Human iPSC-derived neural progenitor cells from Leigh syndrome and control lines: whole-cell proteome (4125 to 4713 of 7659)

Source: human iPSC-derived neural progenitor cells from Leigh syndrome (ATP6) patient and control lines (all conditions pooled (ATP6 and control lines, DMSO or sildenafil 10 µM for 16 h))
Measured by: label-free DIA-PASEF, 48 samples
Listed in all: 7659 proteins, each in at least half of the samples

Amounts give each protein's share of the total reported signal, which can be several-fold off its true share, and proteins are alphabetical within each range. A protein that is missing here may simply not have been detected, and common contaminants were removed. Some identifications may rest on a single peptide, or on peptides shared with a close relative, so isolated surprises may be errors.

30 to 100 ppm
gene	accession
ABLIM1	O14639
ACAD8	Q9UKU7
ACBD7	Q8N6N7
ACOX3	O15254
ACSL1	P33121
AK6	Q9Y3D8
AKAP9	Q99996
AKT1S1	Q96B36
AKTIP	Q9H8T0
AMOT	Q4VCS5
APPL1	Q9UKG1
ARFGEF1	Q9Y6D6
ARL1	P40616
ARMC9	Q7Z3E5
ASCC1	Q8N9N2
ATAD5	Q96QE3
ATG7	O95352
ATM	Q13315
ATP2C1	P98194
ATP4A	P20648
BANP	Q8N9N5
BCKDK	O14874
BIRC6	Q9NR09
BRAP	Q7Z569
BUB1B	O60566
C11orf54	Q9H0W9
C11orf68	Q9H3H3
C19orf47	Q8N9M1
C2orf76	Q3KRA6
C3orf38	Q5JPI3
CARD10	Q9BWT7
CASP6	P55212
CCDC43	Q96MW1
CCDC50	Q8IVM0
CCDC51	Q96ER9
CCDC59	Q9P031
CD99	P14209
CDK2	P24941
CEP135	Q66GS9
CHAC2	Q8WUX2
CIAO3	Q9H6Q4
CKAP2	Q8WWK9
CKAP2L	Q8IYA6
CMC1	Q7Z7K0
CNOT7	Q9UIV1
COA1	Q9GZY4
CRAT	P43155
CRELD1	Q96HD1
DDAH1	O94760
DDX59	Q5T1V6
DERPC	P0CG12
DHPS	P49366
DHRS1	Q96LJ7
DLL1	O00548
DNAJB12	Q9NXW2
DNAJC5	Q9H3Z4
DOCK11	Q5JSL3
ECE1	P42892
EFHD1	Q9BUP0
EFR3B	Q9Y2G0
EGLN1	Q9GZT9
ENOSF1	Q7L5Y1
EPHA7	Q15375
ETHE1	O95571
EVL	Q9UI08
FAM107B	Q9H098
FAM204A	Q9H8W3
FAM234A	Q9H0X4
FAM91A1	Q658Y4
FARP2	O94887
FDX1	P10109
FMC1	Q96HJ9
FNTB	P49356
FOXB1	Q99853
FOXP4	Q8IVH2
FOXRED1	Q96CU9
FTSJ1	Q9UET6
GAA	P10253
GALE	Q14376
GALNS	P34059
GBX2	P52951
GCFC2	P16383
GDAP2	Q9NXN4
GFUS	Q13630
GIPC1	O14908
GMPPA	Q96IJ6
GNE	Q9Y223
GOLGA3	Q08378
GOLGA5	Q8TBA6
GOLPH3L	Q9H4A5
GPM6B	Q13491
GPSM1	Q86YR5
GRPEL2	Q8TAA5
GTF2H1	P32780
HEATR5B	Q9P2D3
HMG20B	Q9P0W2
HMGXB4	Q9UGU5
HS1BP3	Q53T59
HTT	P42858
IFT57	Q9NWB7
IFT74	Q96LB3
INCENP	Q9NQS7
INTS1	Q8N201
IPO11	Q9UI26
IRF2BP1	Q8IU81
JMJD6	Q6NYC1
KDM5A	P29375
KIAA0319L	Q8IZA0
KIF20A	O95235
LACTB	P83111
LNPEP	Q9UIQ6
LRCH3	Q96II8
LRRC8D	Q7L1W4
LSM3	P62310
MAPT	P10636
MARCHF5	Q9NX47
MBD1	Q9UIS9
MBD4	O95243
MCAM	P43121
MCM3AP	O60318
MED28	Q9H204
MEGF10	Q96KG7
MIS12	Q9H081
MIS18A	Q9NYP9
MNAT1	P51948
MORC3	Q14149
MOV10	Q9HCE1
MRGBP	Q9NV56
MRPS36	MRPS36
MSTO1	Q9BUK6
MTF2	Q9Y483
MVK	Q03426
MYO3B	Q8WXR4
MYO5A	Q9Y4I1
MYO9B	Q13459
NADK2	Q4G0N4
NCAPG2	Q86XI2
NDRG2	Q9UN36
NDUFA1	O15239
NDUFA11	Q86Y39
NEDD1	Q8NHV4
NEPRO	Q6NW34
NF1	P21359
NKTR	P30414
NOA1	Q8NC60
NOL6	Q9H6R4
NRF1	Q16656
NRP2	O60462
NSUN6	Q8TEA1
NUDT15	Q9NV35
NUP188	Q5SRE5
OSBPL3	Q9H4L5
OTULIN	Q96BN8
PCF11	O94913
PCTP	Q9UKL6
PDE1B	Q01064
PDZD11	Q5EBL8
PDZD8	Q8NEN9
PEX12	O00623
PHF2	O75151
PITHD1	Q9GZP4
PJA2	O43164
PKN1	Q16512
PLCB4	Q15147
PLEKHA6	Q9Y2H5
PLP1	P60201
PMS2	P54278
POM121	Q96HA1
PPM1L	Q5SGD2
PPP1R2	P41236
PPP3CB	P16298
PPP6R1	Q9UPN7
PRPF39	Q86UA1
PSTPIP2	Q9H939
RAB29	O14966
RAB34	RAB34
RAB39B	Q96DA2
RAD23A	P54725
RAPH1	Q70E73
RASA3	Q14644
RBM33	Q96EV2
RCHY1	Q96PM5
RILPL1	Q5EBL4
RNF167	Q9H6Y7
RNF169	Q8NCN4
RPIA	P49247
RPP40	O75818
RPS6KB1	P23443
RPTOR	Q8N122
SAP30L	Q9HAJ7
SBF1	O95248
SCAF1	Q9H7N4
SCARF2	Q96GP6
SETMAR	Q53H47
SLC12A7	Q9Y666
SLMAP	Q14BN4
SMG7	Q92540
SMYD2	Q9NRG4
SORBS2	O94875
STAT2	P52630
SUPT20H	Q8NEM7
SYT1	P21579
TAF4	O00268
TAF6	P49848
TAOK1	Q7L7X3
TBC1D1	Q86TI0
TBC1D9B	Q66K14
TBRG1	Q3YBR2
TDG	Q13569
TDRKH	Q9Y2W6
TGOLN2	O43493
THG1L	Q9NWX6
THNSL1	Q8IYQ7
TM7SF3	Q9NS93
TMEM131	Q92545
TOE1	Q96GM8
TOR1A	O14656
TPPP	O94811
TRAPPC6B	Q86SZ2
TRAPPC9	Q96Q05
TRIP10	Q15642
TRMT1	Q9NXH9
TRNAU1AP	Q9NX07
TSC1	Q92574
TTC21B	Q7Z4L5
TTF1	Q15361
TUBB1	Q9H4B7
UBAC1	Q9BSL1
UBN2	Q6ZU65
UBTD2	Q8WUN7
USP19	O94966
USP42	Q9H9J4
VKORC1L1	Q8N0U8
VPS18	Q9P253
WDR4	P57081
WDR59	Q6PJI9
WNT7B	P56706
ZCRB1	Q8TBF4
ZFHX3	Q15911
ZFYVE21	Q9BQ24
ZKSCAN8	Q15776
ZNF143	P52747
ZNF148	Q9UQR1
ZNF292	O60281
ZNF598	Q86UK7

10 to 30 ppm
symbol	protein_id
ABHD1	Q96SE0
ABHD17B	Q5VST6
ABL2	P42684
ACBD5	Q5T8D3
ACOX1	Q15067
ACSF3	Q4G176
ACTB	P60709
ACTR8	Q9H981
ADPRS	Q9NX46
AMZ2	Q86W34
APBB2	Q92870
ARHGAP21	Q5T5U3
ARHGEF2	Q92974
ARL2BP	Q9Y2Y0
ARL8A	Q96BM9
ARMCX2	Q7L311
ASCC2	Q9H1I8
ASL	P04424
ATG16L1	Q676U5
ATP11A	P98196
ATP5MJ	P56378
ATP6V0A2	Q9Y487
ATP8A1	Q9Y2Q0
ATRN	O75882
ATXN3	P54252
BAG3	O95817
BCAP29	Q9UHQ4
BET1L	Q9NYM9
BLOC1S4	Q9NUP1
BLOC1S5	Q8TDH9
BPGM	P07738
C19orf54	C19orf54
C5orf22	Q49AR2
CAND2	O75155
CASC3	O15234
CBR1	P16152
CBR3	O75828
CBR4	Q8N4T8
CCDC28B	Q9BUN5
CCDC71L	Q8N9Z2
CCDC97	Q96F63
CD200	P41217
CD58	P19256
CD99L2	Q8TCZ2
CDC7	O00311
CDCA7L	Q96GN5
CDKN1C	P49918
CEBPG	P53567
CENPB	P07199
CEP250	Q9BV73
CEP41	Q9BYV8
CEP78	Q5JTW2
CERS2	Q96G23
CHCHD5	Q9BSY4
CHTF18	Q8WVB6
CIAO2A	Q9H5X1
CLASRP	Q8N2M8
CMIP	Q8IY22
CNRIP1	Q96F85
CNTN2	Q02246
COG8	Q96MW5
COPS7A	Q9UBW8
COQ5	Q5HYK3
COQ7	Q99807
CPS1	P31327
CTH	P32929
CYRIA	Q9H0Q0
DAPK3	O43293
DCAF8	Q5TAQ9
DCP1B	Q8IZD4
DDA1	Q9BW61
DDX19B	Q9UMR2
DGUOK	Q16854
DIP2B	Q9P265
DMAC2	Q9NW81
DNAJC16	Q9Y2G8
DNPEP	Q9ULA0
DSP	P15924
DYNC2H1	Q8NCM8
DYNC2I1	Q8WVS4
ECD	O95905
EIF4EBP2	Q13542
ELF2	Q15723
ELMO2	Q96JJ3
ELMOD2	Q8IZ81
ELP4	Q96EB1
EMB	Q6PCB8
EPC2	Q52LR7
EPHA4	P54764
EPHB1	P54762
ERBIN	Q96RT1
ERCC3	P19447
ESYT2	A0FGR8
EXD2	Q9NVH0
EXOC6B	Q9Y2D4
FAM171A2	A8MVW0
FAM32A	Q9Y421
FAM83D	Q9H4H8
FBN1	P35555
FBN2	P35556
FECH	P22830
FGFR2	P21802
FGFR3	P22607
FKBP14	Q9NWM8
FYN	P06241
GATD1	Q8NB37
GCLM	P48507
GEMIN6	Q8WXD5
GGA3	Q9NZ52
GLMN	Q92990
GLTP	Q9NZD2
GPATCH1	Q9BRR8
GPC6	Q9Y625
GPCPD1	Q9NPB8
GREB1	Q4ZG55
GSKIP	Q9P0R6
GTF2E1	P29083
GTPBP6	O43824
GUF1	Q8N442
GULP1	Q9UBP9
HAUS2	Q9NVX0
HAUS3	Q68CZ6
HAUS5	O94927
HAUS7	Q99871
HDDC2	Q7Z4H3
HDX	Q7Z353
HEXA	P06865
HMMR	O75330
HOMER1	Q86YM7
HSD17B11	Q8NBQ5
HSD17B7	P56937
HSP90AB4P	Q58FF6
HSPA12A	O43301
HSPBP1	Q9NZL4
HTRA1	Q92743
ICE2	Q659A1
ID4	P47928
ING4	Q9UNL4
IRF2BPL	Q9H1B7
ITM2B	Q9Y287
JADE3	Q92613
KANSL1	Q7Z3B3
KATNAL1	Q9BW62
KCTD1	Q719H9
KCTD15	Q96SI1
KDM4A	O75164
KHDRBS2	Q5VWX1
KIAA1143	Q96AT1
KNSTRN	Q9Y448
KNTC1	P50748
LIG4	P49917
LIN7A	O14910
LPP	Q93052
LRRC41	Q15345
LRRFIP2	Q9Y608
MAD2L1BP	Q15013
MAGED4	Q96JG8
MALT1	Q9UDY8
MAP2K7	O14733
MARK2	Q7KZI7
MED29	Q9NX70
MED8	Q96G25
METTL15	A6NJ78
MGAT2	Q10469
MICAL1	Q8TDZ2
MIDEAS	Q6PJG2
MIOS	Q9NXC5
MKRN2	Q9H000
MLST8	Q9BVC4
MMGT1	Q8N4V1
MMS19	Q96T76
MND1	Q9BWT6
MORF4L2	Q15014
MPV17	P39210
MRC2	Q9UBG0
MRM2	Q9UI43
MSANTD2	Q6P1R3
MSANTD4	Q8NCY6
MT-ATP6	P00846
MTIF2	P46199
MTNAP1	Q9BSJ5
MYCBP2	O75592
NAA30	Q147X3
NABP2	Q9BQ15
NCOA2	Q15596
NEBL	O76041
NECTIN1	Q15223
NEO1	Q92859
NFKB1	P19838
NIBAN2	Q96TA1
NKAPD1	Q6ZUT1
NRDE2	Q9H7Z3
NUB1	Q9Y5A7
NUBP2	Q9Y5Y2
NXT1	Q9UKK6
OPA3	Q9H6K4
OTUD6B	Q8N6M0
PACS1	Q6VY07
PANK1	Q8TE04
PARD6B	Q9BYG5
PATL1	Q86TB9
PCBD1	P61457
PCGF6	Q9BYE7
PCIF1	Q9H4Z3
PCYT1A	P49585
PDK3	Q15120
PDLIM7	Q9NR12
PEX5	P50542
PHF12	Q96QT6
PI4K2A	Q9BTU6
PLXNB1	O43157
POLH	Q9Y253
POLR3B	Q9NW08
POLR3E	Q9NVU0
POM121C	A8CG34
POMP	Q9Y244
POTEF	A5A3E0
PPM1D	O15297
PPP2R2D	Q66LE6
PRKRIP1	Q9H875
PROSER1	Q86XN7
PRR12	Q9ULL5
PRUNE1	Q86TP1
PXN	P49023
RAB28	P51157
RAB3D	O95716
RAB4B	P61018
RAD54L2	Q9Y4B4
RAVER2	Q9HCJ3
RBFA	Q8N0V3
RBFOX2	O43251
RBMXL1	Q96E39
RBSN	Q9H1K0
RERE	Q9P2R6
RETSAT	Q6NUM9
REXO2	Q9Y3B8
RINT1	Q6NUQ1
RIOK1	Q9BRS2
RIPK1	Q13546
RIPOR1	Q6ZS17
RMND5A	Q9H871
RNF41	Q9H4P4
ROBO1	Q9Y6N7
RPH3AL	Q9UNE2
RWDD1	Q9H446
RXRB	P28702
SEC24B	O95487
SEC24D	O94855
SEMA5B	Q9P283
SESTD1	Q86VW0
SETD1A	O15047
SETD3	Q86TU7
SHROOM3	Q8TF72
SIRT1	Q96EB6
SIRT5	Q9NXA8
SIRT6	Q8N6T7
SKA1	Q96BD8
SLAIN2	Q9P270
SLC12A1	Q13621
SLC38A7	Q9NVC3
SLC9A1	P19634
SMG6	Q86US8
SMIM12	Q96EX1
SNUPN	O95149
SNX18	Q96RF0
SNX30	Q5VWJ9
SNX8	Q9Y5X2
SOGA1	SOGA1
SORBS3	O60504
SPATA33	Q96N06
SPATS2	Q86XZ4
SPIN1	Q9Y657
SRA1	Q9HD15
STK33	Q9BYT3
STX6	O43752
SUN1	O94901
TAF5L	O75529
TAF6L	Q9Y6J9
TARS2	Q9BW92
TAX1BP3	O14907
TENM2	Q9NT68
TENT4B	Q8NDF8
TES	Q9UGI8
TFDP1	Q14186
THAP12	O43422
TIMM29	Q9BSF4
TLK1	Q9UKI8
TMEM109	Q9BVC6
TMEM115	Q12893
TMEM63B	Q5T3F8
TMF1	P82094
TOM1L1	O75674
TP53I3	Q53FA7
TPRKB	Q9Y3C4
TRABD	Q9H4I3
TRAF6	Q9Y4K3
TRAPPC8	Q9Y2L5
TRIM26	Q12899
TRIOBP	Q9H2D6
TRIP6	Q15654
TRMT61B	Q9BVS5
TRPM7	Q96QT4
TTBK1	Q5TCY1
TTC27	Q6P3X3
TTC28	Q96AY4
TTC33	Q6PID6
TTI1	O43156
TUT7	Q5VYS8
UBAP1	Q9NZ09
UBE2H	P62256
UBE2J2	Q8N2K1
UIMC1	Q96RL1
URB1	O60287
URB2	Q14146
USP13	Q92995
USP16	Q9Y5T5
UTP23	Q9BRU9
UTP25	Q68CQ4
UTY	O14607
VMP1	Q96GC9
VPS35L	Q7Z3J2
VPS37A	Q8NEZ2
VPS53	Q5VIR6
VPS8	Q8N3P4
VTI1B	Q9UEU0
WASHC4	Q2M389
WBP2	Q969T9
WDR83	Q9BRX9
WIPF2	Q8TF74
XRN1	Q8IZH2
YPEL5	P62699
ZBTB14	O43829
ZBTB33	Q86T24
ZCCHC9	Q8N567
ZDHHC20	Q5W0Z9
ZFAND6	Q6FIF0
ZFC3H1	O60293
ZFP36L2	P47974
ZMYM6	O95789
ZNF189	O75820
ZNF260	Q3ZCT1
ZNF460	Q14592
ZNF622	Q969S3
ZNHIT6	Q9NWK9